Title: Sec24c – SEC24 homolog C, COPII coat complex component in Rattus norvegicus

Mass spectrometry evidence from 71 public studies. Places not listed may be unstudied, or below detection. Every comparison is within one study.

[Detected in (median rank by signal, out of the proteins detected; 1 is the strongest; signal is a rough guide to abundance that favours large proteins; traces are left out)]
INS-1E cells; rank 640 of 6300 (2 studies, 580 to 700)
prostate; rank 520 of 3900 (1 study)
neurointermediate lobe of pituitary; rank 800 of 7400 (2 studies, 700 to 910)
cerebellum molecular layer; rank 710 of 5100 (1 study)
cerebellar white matter; rank 890 of 4900 (1 study)
astrocytes; rank 780 of 3700 (1 study)
submandibular gland; rank 960 of 4700 (1 study)
left atrium; rank 1100 of 5600 (1 study)
lung; rank 1300 of 7600 (2 studies, 1200 to 1300)
thymus; rank 910 of 3800 (1 study)
right atrium; rank 1200 of 5700 (1 study)
PC12 cells; rank 980 of 3700 (2 studies, 950 to 1000)
cultured neuronal cells; rank 1300 of 6300 (1 study)
cardiomyocytes; rank 1100 of 4000 (3 studies, 940 to 2000)
kidney; rank 1500 of 7300 (3 studies, 1400 to 1500)
trigeminal ganglion; rank 1200 of 4800 (1 study)
liver; rank 1100 of 3600 (8 studies, middle half 970 to 1400)
NR8383 cells; rank 1400 of 6000 (1 study)
right ventricle; rank 1400 of 5300 (1 study)
medial prefrontal cortex; rank 1300 of 4500 (1 study)
nucleus accumbens; rank 1500 of 5900 (2 studies, 1400 to 1500)
cortical neurons; rank 1100 of 3300 (2 studies, 1000 to 1200)
RCS cells; rank 1200 of 3400 (1 study)
primitive heart tube; rank 1700 of 7100 (1 study)
cardiomyocyte-neuron co-culture; rank 1000 of 2500 (1 study)
heart primordium; rank 1700 of 7200 (1 study)
cochlea; rank 930 of 2000 (1 study)
left ventricle; rank 1500 of 5400 (1 study)
oligodendrocyte precursor cells; rank 1200 of 3400 (1 study)
frontal cortex; rank 1700 of 5800 (2 studies, 920 to 2400)
heart; rank 1500 of 4500 (6 studies, 1100 to 1900)
cardiac fibroblasts; rank 1200 of 2800 (1 study)
ovary; rank 1100 of 2400 (1 study)
hippocampus; rank 1600 of 4600 (8 studies, middle half 1500 to 1700)
INS-1 cells; rank 1700 of 5000 (1 study)
medial amygdala; rank 1600 of 4500 (1 study)
bone marrow mesenchymal stromal cells; rank 2200 of 7300 (1 study)
testis; rank 1700 of 4400 (2 studies, 1400 to 2000)
cerebral cortex; rank 1600 of 3900 (1 study)
skeletal muscle; rank 1600 of 3400 (1 study)
primary hepatocytes; rank 1300 of 2200 (1 study)
spermatids; rank 1900 of 4200 (1 study)
neocortex; rank 1600 of 3300 (1 study)
colon; rank 1300 of 1800 (1 study)
heart left ventricle; rank 1800 of 3400 (3 studies, 1600 to 2000)
spermatocytes; rank 2000 of 4300 (1 study)
glomerulus; rank 2400 of 6200 (1 study)
brain; rank 1900 of 3900 (3 studies, 1100 to 2700)
R28 cells; rank 2100 of 4200 (1 study)
kidney tubules; rank 2700 of 5900 (1 study)
Sertoli cells; rank 2400 of 4400 (1 study)
atrial cardiomyocytes; rank 2700 of 4400 (1 study)

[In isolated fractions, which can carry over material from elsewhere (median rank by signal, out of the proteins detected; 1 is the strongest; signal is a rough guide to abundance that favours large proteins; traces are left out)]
liver, microsomes; rank 450 of 5400 (1 study)
INS-1E cells, nucleus; rank 680 of 9300 (1 study)
INS-1E cells, cytoplasm; rank 640 of 6800 (1 study)
frontal cortex, synaptosomes; rank 890 of 6700 (1 study)
INS-1E cells, membranes; rank 1300 of 9300 (1 study)
L6 myoblasts, membranes; rank 1400 of 6200 (1 study)

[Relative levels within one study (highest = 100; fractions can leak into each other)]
fractions of INS-1E cells: nucleus 100, cytoplasm 81, whole 60, membranes 29

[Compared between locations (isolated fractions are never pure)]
femoral bone tissue of rats; defect callus with scaffold vs contralateral bone, diabetic rats, 21 days: 1.3-fold lower (n=4)
Rattus norvegicus INS-1E cells; membrane fraction vs total lysate: 2.5-fold lower (n=3)
Rattus norvegicus INS-1E cells; nucleus vs total lysate: 1.6-fold higher (n=3)
heart tissue of rats; left atrium vs left ventricle: 1.5-fold higher (n=3)